== 60S ribosomal protein l7-like protein (CTHT_0071220), Chaetomium thermophilum ==

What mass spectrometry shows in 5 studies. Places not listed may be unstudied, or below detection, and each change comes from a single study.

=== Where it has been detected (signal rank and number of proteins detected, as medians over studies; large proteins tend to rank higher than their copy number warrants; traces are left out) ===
• cultured cells: #22 of 5000 (1 study)
• mycelium: #810 of 3700 (1 study)

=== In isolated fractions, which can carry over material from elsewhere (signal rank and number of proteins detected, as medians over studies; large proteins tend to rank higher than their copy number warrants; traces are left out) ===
• cultured cells, high-molecular-weight SEC fractions: #22 of 3000 (1 study)

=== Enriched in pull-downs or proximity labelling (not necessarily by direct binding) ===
• Naa15 pull-down vs untagged wild-type control, in IgG-Sepharose TAP pull-outs from mycelium of Chaetomium thermophilum: 3.9-fold (n=3)
• SND3-TwinStrep/CCDC47-FLAG pull-down vs wild-type control pull-down, both in the ribosome-pellet fraction, in ribosome-pellet fraction of anti-FLAG pull-downs from Chaetomium thermophilum membranes: 2.1-fold (n=4)